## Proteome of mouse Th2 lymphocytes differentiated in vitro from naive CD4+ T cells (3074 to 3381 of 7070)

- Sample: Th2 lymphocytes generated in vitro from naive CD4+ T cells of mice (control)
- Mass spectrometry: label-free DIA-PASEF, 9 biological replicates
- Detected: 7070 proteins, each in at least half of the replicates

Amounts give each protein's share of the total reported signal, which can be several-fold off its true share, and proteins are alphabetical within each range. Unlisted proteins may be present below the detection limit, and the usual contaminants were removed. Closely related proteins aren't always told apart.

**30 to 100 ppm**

| Gene | Accession | Protein |
| --- | --- | --- |
| 2310022A10Rik | G5E8E3 | RIKEN cDNA 2310022A10 gene |
| Abcd3 | P55096 | ATP-binding cassette sub-family D member 3 |
| Abt1 | Q9QYL7 | Activator of basal transcription 1 |
| Acadm | P45952 | Medium-chain specific acyl-CoA dehydrogenase, mitochondrial |
| Acot11 | A2AVR6 | Acyl-coenzyme A thioesterase 11 |
| Acox3 | E9Q296 | Peroxisomal acyl-coenzyme A oxidase 3 |
| Acsf3 | Q3URE1 | Malonate--CoA ligase ACSF3, mitochondrial |
| Agfg2 | Q3TBU7 | Arf-GAP domain and FG repeat-containing protein 2 |
| Agpat5 | F8WGD9 | 1-acyl-sn-glycerol-3-phosphate acyltransferase epsilon |
| Aldh3a2 | B1ATI0 | Aldehyde dehydrogenase family 3 member A2 |
| Anapc2 | Q8BZQ7 | Anaphase-promoting complex subunit 2 |
| Ankle2 | Q6P1H6 | Ankyrin repeat and LEM domain-containing protein 2 |
| Anln | Q8K298 | Anillin |
| Apbb1ip | Q8R5A3 | Amyloid beta A4 precursor protein-binding family B member 1-interacting protein |
| Apip | Q9WVQ5 | Methylthioribulose-1-phosphate dehydratase |
| Arhgap17 | E9QAJ9 | Rho GTPase-activating protein 17 |
| Arih2 | Q9Z1K6 | E3 ubiquitin-protein ligase ARIH2 |
| Armt1 | A6H630 | Damage-control phosphatase ARMT1 |
| Aspm | Q8CJ27 | Abnormal spindle-like microcephaly-associated protein homolog |
| Atg3 | Q9CPX6 | Ubiquitin-like-conjugating enzyme ATG3 |
| Atp11b | Q6DFW5 | Phospholipid-transporting ATPase IF |
| Atxn3 | Q9CVD2 | Ataxin-3 |
| Baz2a | A0A1W2P6X9 | Bromodomain adjacent to zinc finger domain protein 2A |
| Bcl10 | Q9Z0H7 | B-cell lymphoma/leukemia 10 |
| Bmp2k | Q91Z96 | BMP-2-inducible protein kinase |
| Brca1 | P48754 | Breast cancer type 1 susceptibility protein homolog |
| Brcc3 | P46737 | Lys-63-specific deubiquitinase BRCC36 |
| Btf3l4 | Q9CQH7 | Transcription factor BTF3 homolog 4 |
| Card11 | Q8CIS0 | Caspase recruitment domain-containing protein 11 |
| Ccdc50 | A0A668KL36 | Coiled-coil domain-containing protein 50 |
| Ccdc86 | Q9JJ89 | Coiled-coil domain-containing protein 86 |
| Cd2bp2 | Q9CWK3 | CD2 antigen cytoplasmic tail-binding protein 2 |
| Cd3e | P22646 | T-cell surface glycoprotein CD3 epsilon chain |
| Cdca8 | Q8BHX3 | Borealin |
| Cdk12 | Q14AX6 | Cyclin-dependent kinase 12 |
| Cdk5rap2 | Q8K389 | CDK5 regulatory subunit-associated protein 2 |
| Cdkn1b | P46414 | Cyclin-dependent kinase inhibitor 1B |
| Champ1 | Q8K327 | Chromosome alignment-maintaining phosphoprotein 1 |
| Chd1l | Q9CXF7 | Chromodomain-helicase-DNA-binding protein 1-like |
| Chmp1a | Q921W0 | Charged multivesicular body protein 1a |
| Chmp1b1 | Q99LU0 | Charged multivesicular body protein 1B1 |
| Chmp1b2 | Q9CQD4 | Charged multivesicular body protein 1B2 |
| Chuk | E9Q605 | Inhibitor of nuclear factor kappa-B kinase subunit alpha |
| Ciao1 | Q99KN2 | Probable cytosolic iron-sulfur protein assembly protein CIAO1 |
| Ciz1 | A2AN61 | CDKN1A interacting zinc finger protein 1 |
| Ckap2l | Q7TS74 | Cytoskeleton-associated protein 2-like |
| Cks1b | P61025 | Cyclin-dependent kinases regulatory subunit 1 |
| Cobll1 | B1AZ14 | Cobl-like 1 |
| Cog4 | G3UWH9 | Conserved oligomeric Golgi complex subunit 4 |
| Csnk1g2 | Q8BVP5 | Casein kinase I isoform gamma-2 |
| Csta2 | Q9D8D6 | 2010005H15Rik protein |
| Cstdc4 | B2RV77 | Cystatin domain containing 4 |
| Cstf2t | Q8C7E9 | Cleavage stimulation factor subunit 2 tau variant |
| Ctsa | G3X8T3 | Lysosomal protective protein |
| Cxcr4 | A0A0R4J0N8 | C-X-C chemokine receptor type 4 |
| Cxxc1 | Q9CWW7 | CXXC-type zinc finger protein 1 |
| Cyld | Q80TQ2 | Ubiquitin carboxyl-terminal hydrolase CYLD |
| Cyth4 | Q80YW0 | Cytohesin-4 |
| Dcaf7 | P61963 | DDB1- and CUL4-associated factor 7 |
| Dctn4 | Q8CBY8 | Dynactin subunit 4 |
| Dcxr | Q91X52 | L-xylulose reductase |
| Ddi2 | A2ADY9 | Protein DDI1 homolog 2 |
| Ddx50 | Q99MJ9 | ATP-dependent RNA helicase DDX50 |
| Dennd4b | A0A0R4J172 | DENN domain-containing protein 4B |
| Denr | Q9CQJ6 | Density-regulated protein |
| Derpc | P0CG14 | Decreased expression in renal and prostate cancer protein |
| Dlat | Q8BMF4 | Dihydrolipoyllysine-residue acetyltransferase component of pyruvate dehydrogenase complex, mitochondrial |
| Dnaaf5 | B9EJR8 | Dynein axonemal assembly factor 5 |
| Dnajb6 | O54946 | DnaJ homolog subfamily B member 6 |
| Dnajc11 | Q5U458 | DnaJ homolog subfamily C member 11 |
| Dpm1 | O70152 | Dolichol-phosphate mannosyltransferase subunit 1 |
| Dynlt1a | A0A338P7B7 | Dynein light chain Tctex-type 1 |
| Eeig1 | Q78T81 | Early estrogen-induced gene 1 protein |
| Efr3a | A0A1D5RLL3 | Protein EFR3 homolog A |
| Elp5 | Q99L85 | Elongator complex protein 5 |
| Emc7 | Q9EP72 | Endoplasmic reticulum membrane protein complex subunit 7 |
| Eml3 | A0A286YDN1 | Echinoderm microtubule-associated protein-like 3 |
| Enah | A0A0A6YW06 | Protein enabled homolog |
| Epha2 | Q03145 | Ephrin type-A receptor 2 |
| Eps8 | Q08509 | Epidermal growth factor receptor kinase substrate 8 |
| Erbin | B2RUJ2 | Erbin |
| Ercc2 | E9Q6K1 | General transcription and DNA repair factor IIH helicase subunit XPD |
| Ergic3 | F6UIS1 | Endoplasmic reticulum-Golgi intermediate compartment protein 3 |
| Espl1 | P60330 | Separin |
| Exoc8 | Q6PGF7 | Exocyst complex component 8 |
| Exosc3 | Q7TQK4 | Exosome complex component RRP40 |
| Fam136a | Q9CR98 | Protein FAM136A |
| Fam3c | G5E911 | Protein FAM3C |
| Fam98a | A0A3Q4EBV4 | Protein FAM98A |
| Fcf1 | E9Q186 | rRNA-processing protein FCF1 homolog |
| Fdx1 | P46656 | Adrenodoxin, mitochondrial |
| Fip1l1 | Q9D824 | Pre-mRNA 3'-end-processing factor FIP1 |
| Fntb | D3YWJ4 | Protein farnesyltransferase subunit beta |
| Gabarapl2 | P60521 | Gamma-aminobutyric acid receptor-associated protein-like 2 |
| Gatm | Q9D964 | Glycine amidinotransferase, mitochondrial |
| Gbp2 | Q9Z0E6 | Guanylate-binding protein 2 |
| Gbp8 | Q2V6D6 | Guanylate-binding protein 9 |
| Gclc | P97494 | Glutamate--cysteine ligase catalytic subunit |
| Get4 | Q9D1H7 | Golgi to ER traffic protein 4 homolog |
| Gfm2 | Q8R2Q4 | Ribosome-releasing factor 2, mitochondrial |
| Gins1 | Q9CZ15 | DNA replication complex GINS protein PSF1 |
| Gins3 | Q9CY94 | DNA replication complex GINS protein PSF3 |
| Glrx | A0A1Y7VM65 | Glutaredoxin-1 |
| Gnpda2 | D3YWR1 | Glucosamine-6-phosphate isomerase 2 |
| Gopc | A0A1W2P7V0 | Golgi-associated PDZ and coiled-coil motif-containing protein |
| Gosr1 | O88630 | Golgi SNAP receptor complex member 1 |
| Gosr2 | A2A9I0 | Golgi SNAP receptor complex member 2 |
| Gpalpp1 | Q69ZC8 | GPALPP motifs-containing protein 1 |
| Gpt2 | Q8BGT5 | Alanine aminotransferase 2 |
| Gtf2b | P62915 | Transcription initiation factor IIB |
| Gtf3c5 | Q8R2T8 | General transcription factor 3C polypeptide 5 |
| Haus5 | Q9D786 | HAUS augmin-like complex subunit 5 |
| Hdhd5 | Q91WM2 | Haloacid dehalogenase-like hydrolase domain-containing 5 |
| Herc1 | E9PZP8 | HECT and RLD domain containing E3 ubiquitin protein ligase family member 1 |
| Hmgcl | P38060 | Hydroxymethylglutaryl-CoA lyase, mitochondrial |
| Htra2 | F6TCV0 | Serine protease HTRA2, mitochondrial |
| Ikzf2 | A0A087WNY4 | DNA-binding protein Ikaros |
| Ilvbl | Q8BU33 | 2-hydroxyacyl-CoA lyase 2 |
| Ints10 | A0A0R4J0V1 | Integrator complex subunit 10 |
| Ipo8 | Q7TMY7 | Importin-8 |
| Itm2b | O89051 | Integral membrane protein 2B |
| Itpkb | B2RXC2 | Kinase |
| Jmjd1c | G3UZM1 | Probable JmjC domain-containing histone demethylation protein 2C |
| Kdm2b | E9QL25 | Lysine-specific demethylase 2B |
| Kdm5c | P41230 | Lysine-specific demethylase 5C |
| Kif14 | E9Q3T3 | Kinesin-like protein KIF14 |
| Kif21b | E9Q0A4 | Kinesin-like protein KIF21B |
| Kmt2a | P55200 | Histone-lysine N-methyltransferase 2A |
| Lactb | Q9EP89 | Serine beta-lactamase-like protein LACTB, mitochondrial |
| Ldlr | P35951 | Low-density lipoprotein receptor |
| Lrch3 | Q8BVU0 | DISP complex protein LRCH3 |
| Lrch4 | Q921G6 | Leucine-rich repeat and calponin homology domain-containing protein 4 |
| Man1a | A0A1W2P788 | Mannosyl-oligosaccharide 1,2-alpha-mannosidase IA |
| Man1a2 | P39098 | Mannosyl-oligosaccharide 1,2-alpha-mannosidase IB |
| Map3k1 | F8VQ72 | Mitogen-activated protein kinase kinase kinase 1 |
| Map3k5 | E9PWG9 | Mitogen-activated protein kinase kinase kinase 5 |
| Mapk9 | Q9WTU6 | Mitogen-activated protein kinase 9 |
| Max | P28574 | Protein max |
| Mbd2 | Q9Z2E1 | Methyl-CpG-binding domain protein 2 |
| Mboat7 | Q8CHK3 | Membrane-bound acylglycerophosphatidylinositol O-acyltransferase MBOAT7 |
| Med1 | Q925J9 | Mediator of RNA polymerase II transcription subunit 1 |
| Mettl13 | Q91YR5 | eEF1A lysine and N-terminal methyltransferase |
| Mettl16 | Q5SW15 | RNA N6-adenosine-methyltransferase METTL16 |
| Micos13 | Q8R404 | MICOS complex subunit MIC13 |
| Mipep | A6H611 | Mitochondrial intermediate peptidase |
| Mob4 | E0CXA9 | MOB-like protein phocein |
| Mrpl14 | Q9D1I6 | Large ribosomal subunit protein uL14m |
| Mrpl23 | O35972 | Large ribosomal subunit protein uL23m |
| Mrps25 | Q9D125 | Small ribosomal subunit protein mS25 |
| Msmo1 | Q9CRA4 | Methylsterol monooxygenase 1 |
| Mtmr1 | Q9Z2C4 | Phosphatidylinositol-3-phosphate phosphatase MTMR1 |
| Mvd | Q99JF5 | Diphosphomevalonate decarboxylase |
| Myd88 | P22366 | Myeloid differentiation primary response protein MyD88 |
| Myh6 | Q02566 | Myosin-6 |
| Naa40 | A0A494B9D7 | N-alpha-acetyltransferase 40 |
| Ndc1 | Q8VCB1 | Nucleoporin NDC1 |
| Ndc80 | Q9D0F1 | Kinetochore protein NDC80 homolog |
| Ndufa2 | Q9CQ75 | NADH dehydrogenase [ubiquinone] 1 alpha subcomplex subunit 2 |
| Ndufaf1 | A0A0R4J081 | Complex I intermediate-associated protein 30, mitochondrial |
| Ndufs5 | B1ARW4 | NADH dehydrogenase [ubiquinone] iron-sulfur protein 5 |
| Ndufs7 | Q9DC70 | NADH dehydrogenase [ubiquinone] iron-sulfur protein 7, mitochondrial |
| Nek9 | Q8K1R7 | Serine/threonine-protein kinase Nek9 |
| Nelfcd | Q3TW27 | Negative elongation factor D |
| Nfatc1 | B5B2N2 | Nuclear factor of activated T cells, cytoplasmic, calcineurin dependent 1 |
| Nfu1 | A0A0N4SUH8 | NFU1 iron-sulfur cluster scaffold homolog, mitochondrial |
| Nfx1 | B1AY10 | Transcriptional repressor NF-X1 |
| Nif3l1 | Q9EQ80 | NIF3-like protein 1 |
| Nipsnap1 | O55125 | Protein NipSnap homolog 1 |
| Nme4 | Q9WV84 | Nucleoside diphosphate kinase, mitochondrial |
| Noc4l | Q8BHY2 | Nucleolar complex protein 4 homolog |
| Nol12 | Q8BG17 | Nucleolar protein 12 |
| Nol7 | Q9D7Z3 | U3 small nucleolar RNA-associated protein NOL7 |
| Nop9 | Q8BMC4 | Nucleolar protein 9 |
| Nosip | Q9D6T0 | Nitric oxide synthase-interacting protein |
| Notch2 | O35516 | Neurogenic locus notch homolog protein 2 |
| Npc1 | O35604 | NPC intracellular cholesterol transporter 1 |
| Nr3c1 | P06537 | Glucocorticoid receptor |
| Nrbp1 | Q99J45 | Nuclear receptor-binding protein |
| Nt5dc2 | A0A2I3BR81 | 5'-nucleotidase domain containing 2 |
| Ntmt1 | Q8R2U4 | N-terminal Xaa-Pro-Lys N-methyltransferase 1 |
| Nucks1 | A0A087WRY3 | Nuclear ubiquitous casein and cyclin-dependent kinase substrate 1 |
| Ociad1 | Q9CRD0 | OCIA domain-containing protein 1 |
| Odr4 | Q4PJX1 | Protein odr-4 homolog |
| Orc2 | Q60862 | Origin recognition complex subunit 2 |
| Osbpl7 | A2A716 | Oxysterol-binding protein |
| Osbpl9 | A0A0A6YXH3 | Oxysterol-binding protein-related protein 9 |
| Otud7b | B2RUR8 | OTU domain-containing protein 7B |
| Pan3 | H3BJH6 | PAN2-PAN3 deadenylation complex subunit Pan3 |
| Papss1 | Q60967 | Bifunctional 3'-phosphoadenosine 5'-phosphosulfate synthase 1 |
| Parp10 | Q8CIE4 | Protein mono-ADP-ribosyltransferase PARP10 |
| Parp4 | E9PYK3 | Protein mono-ADP-ribosyltransferase PARP4 |
| Pdcl3 | Q8BVF2 | Phosducin-like protein 3 |
| Pex1 | Q5BL07 | Peroxisomal ATPase PEX1 |
| Pex14 | Q9R0A0 | Peroxisomal membrane protein PEX14 |
| Pitpnm1 | O35954 | Membrane-associated phosphatidylinositol transfer protein 1 |
| Plcl1 | Q3USB7 | Inactive phospholipase C-like protein 1 |
| Pogz | D3YUW8 | Pogo transposable element with ZNF domain |
| Polr2g | P62488 | DNA-directed RNA polymerase II subunit RPB7 |
| Polr3a | B2RXC6 | DNA-directed RNA polymerase subunit |
| Pon2 | Q62086 | Serum paraoxonase/arylesterase 2 |
| Pop4 | Q9CR08 | Ribonuclease P protein subunit p29 |
| Ppil3 | Q9D6L8 | Peptidyl-prolyl cis-trans isomerase-like 3 |
| Ppp2r2d | Q925E7 | Serine/threonine-protein phosphatase 2A 55 kDa regulatory subunit B delta isoform |
| Prcp | Q7TMR0 | Lysosomal Pro-X carboxypeptidase |
| Prex1 | Q69ZK0 | Phosphatidylinositol 3,4,5-trisphosphate-dependent Rac exchanger 1 protein |
| Prpf39 | E9QJV4 | Pre-mRNA-processing factor 39 |
| Psmf1 | Q8BHL8 | Proteasome inhibitor PI31 subunit |
| Pter | Q60866 | N-acetyltaurine hydrolase |
| Ptpn22 | P29352 | Tyrosine-protein phosphatase non-receptor type 22 |
| Ptpn9 | O35239 | Tyrosine-protein phosphatase non-receptor type 9 |
| Ptrh2 | Q8R2Y8 | Peptidyl-tRNA hydrolase 2, mitochondrial |
| Pts | Q9R1Z7 | 6-pyruvoyl tetrahydrobiopterin synthase |
| Pygl | Q9ET01 | Glycogen phosphorylase, liver form |
| Rab11fip1 | E9Q8L9 | RAB11 family interacting protein 1 (class I) |
| Rab18 | P35293 | Ras-related protein Rab-18 |
| Rab4b | Q91ZR1 | Ras-related protein Rab-4B |
| Ralgapa1 | A0A1W2P712 | Ral GTPase-activating protein subunit alpha-1 |
| Ralgapb | A2ACC6 | Ral GTPase-activating protein subunit beta |
| Rassf1 | B0QZV7 | Ras association domain-containing protein 1 |
| Rassf5 | A0A1D5RM65 | Ras association domain-containing protein 5 |
| Recql | E9Q3N0 | ATP-dependent DNA helicase Q1 |
| Rnps1 | Q99M28 | RNA-binding protein with serine-rich domain 1 |
| Rpp25l | Q99JH1 | Ribonuclease P protein subunit p25-like protein |
| Rraga | Q80X95 | Ras-related GTP-binding protein A |
| Rrp15 | Q9CYX7 | RRP15-like protein |
| Rsbn1 | Q80T69 | Lysine-specific demethylase 9 |
| Rsbn1l | D3Z0K6 | Round spermatid basic protein 1-like |
| Rtf2 | Q99K95 | Replication termination factor 2 |
| Runx1 | G3UWD2 | Runt-related transcription factor 1 |
| Scaf1 | Q5U4C3 | Splicing factor, arginine/serine-rich 19 |
| Sco1 | Q5SUC9 | Protein SCO1 homolog, mitochondrial |
| Sdr39u1 | Q5M8N4 | Epimerase family protein SDR39U1 |
| Setd2 | E9Q5F9 | Histone-lysine N-methyltransferase SETD2 |
| Sh3bgrl | Q9JJU8 | Adapter Sh3bgrl |
| Shtn1 | Q8K2Q9 | Shootin-1 |
| Slain2 | Q8CI08 | SLAIN motif-containing protein 2 |
| Slc29a1 | Q9JIM1 | Equilibrative nucleoside transporter 1 |
| Slc35e1 | Q8CD26 | Solute carrier family 35 member E1 |
| Slx9 | P58468 | Ribosome biogenesis protein SLX9 homolog |
| Smarcd3 | A0A0G2JG60 | SWI/SNF-related matrix-associated actin-dependent regulator of chromatin subfamily D member 2 |
| Snap23 | O09044 | Synaptosomal-associated protein 23 |
| Snap29 | Q9ERB0 | Synaptosomal-associated protein 29 |
| Snf8 | Q9CZ28 | Vacuolar-sorting protein SNF8 |
| Snx27 | Q3UHD6 | Sorting nexin-27 |
| Sos1 | Q62245 | Son of sevenless homolog 1 |
| Spc25 | Q3UA16 | Kinetochore protein Spc25 |
| Spcs3 | Q6ZWQ7 | Signal peptidase complex subunit 3 |
| Spout1 | Q3UHX9 | 28S rRNA (uridine-N(3))-methyltransferase |
| Stap1 | Q9JM90 | Signal-transducing adaptor protein 1 |
| Stk38l | Q7TSE6 | Serine/threonine-protein kinase 38-like |
| Strada | Q3UUJ4 | STE20-related kinase adapter protein alpha |
| Sts | P50427 | Steryl-sulfatase |
| Stx18 | Q8VDS8 | Syntaxin-18 |
| Stx4 | P70452 | Syntaxin-4 |
| Stx7 | O70439 | Syntaxin-7 |
| Sumf2 | Q8BPG6 | Inactive C-alpha-formylglycine-generating enzyme 2 |
| Synrg | Q5SV85 | Synergin gamma |
| Tarbp2 | P97473 | RISC-loading complex subunit TARBP2 |
| Tasor | Q69ZR9 | Protein TASOR |
| Tbcel | Q8C5W3 | Tubulin-specific chaperone cofactor E-like protein |
| Tecpr1 | Q80VP0 | Tectonin beta-propeller repeat-containing protein 1 |
| Thg1l | Q9CY52 | Probable tRNA(His) guanylyltransferase |
| Thoc3 | Q8VE80 | THO complex subunit 3 |
| Tkfc | Q8VC30 | Triokinase/FMN cyclase |
| Tlk1 | Q8C0V0 | Serine/threonine-protein kinase tousled-like 1 |
| Tlk2 | B1ASU9 | Tousled-like kinase 2 (Arabidopsis) |
| Tmco1 | A0A0A6YVS2 | Calcium load-activated calcium channel |
| Tmem160 | A0A1B0GR84 | Transmembrane protein 160 |
| Tmem209 | Q8BRG8 | Transmembrane protein 209 |
| Tnfrsf18 | B1ASL6 | Tumor necrosis factor receptor superfamily member 18 |
| Tnik | B2RQ80 | Traf2 and NCK-interacting protein kinase |
| Tnip2 | Q99JG7 | TNFAIP3-interacting protein 2 |
| Tnrc6b | Q8BKI2 | Trinucleotide repeat-containing gene 6B protein |
| Tom1 | O88746 | Target of Myb1 membrane trafficking protein |
| Trip4 | Q9QXN3 | Activating signal cointegrator 1 |
| Trmt112 | Q8VCR4 | Multifunctional methyltransferase subunit TRM112-like protein |
| Trmt6 | Q8CE96 | tRNA (adenine(58)-N(1))-methyltransferase non-catalytic subunit TRM6 |
| Ttc38 | A3KMP2 | Tetratricopeptide repeat protein 38 |
| Tube1 | Q9D6T1 | Tubulin epsilon chain |
| Tyk2 | E9QJS1 | Non-receptor tyrosine-protein kinase TYK2 |
| Uba3 | Q8C878 | NEDD8-activating enzyme E1 catalytic subunit |
| Ubac2 | Q8R1K1 | Ubiquitin-associated domain-containing protein 2 |
| Ube2g1 | P62254 | Ubiquitin-conjugating enzyme E2 G1 |
| Ube3c | Q80U95 | Ubiquitin-protein ligase E3C |
| Ubr7 | Q8BU04 | Putative E3 ubiquitin-protein ligase UBR7 |
| Uhrf2 | Q7TMI3 | E3 ubiquitin-protein ligase UHRF2 |
| Uqcr10 | Q8R1I1 | Cytochrome b-c1 complex subunit 9 |
| Uri1 | A0A0U1RNX4 | Unconventional prefoldin RPB5 interactor |
| Usp10 | P52479 | Ubiquitin carboxyl-terminal hydrolase 10 |
| Usp38 | Q8BW70 | Ubiquitin carboxyl-terminal hydrolase 38 |
| Vps13a | Q5H8C4 | Intermembrane lipid transfer protein VPS13A |
| Vps13c | Q8BX70 | Intermembrane lipid transfer protein VPS13C |
| Vps51 | Q3UVL4 | Vacuolar protein sorting-associated protein 51 homolog |
| Vta1 | F6W5Q8 | Vacuolar protein sorting-associated protein VTA1 homolog |
| Vti1a | A0A286YDF2 | Vesicle transport through interaction with t-SNAREs homolog 1A |
| Wac | Q924H7 | WW domain-containing adapter protein with coiled-coil |
| Wasf2 | Q8BH43 | Actin-binding protein WASF2 |
| Washc2 | Q6PGL7 | WASH complex subunit 2 |
| Wdr37 | Q8CBE3 | WD repeat-containing protein 37 |
| Wdr44 | Q6NVE8 | WD repeat-containing protein 44 |
| Wwp2 | Q9DBH0 | NEDD4-like E3 ubiquitin-protein ligase WWP2 |
| Ythdc1 | E9Q5K9 | YTH domain-containing protein 1 |
| Zfp384 | E9Q1A5 | Zinc finger protein 384 |
| Zfp62 | J3JS23 | Zinc finger protein 62 |
| Znf22 | Q9ERU3 | Zinc finger protein 22 |
| Znf654 | Q9DAU9 | Zinc finger protein 654 |
| Znf830 | Q8R1N0 | Zinc finger protein 830 |
| Znhit6 | Q3UFB2 | Box C/D snoRNA protein 1 |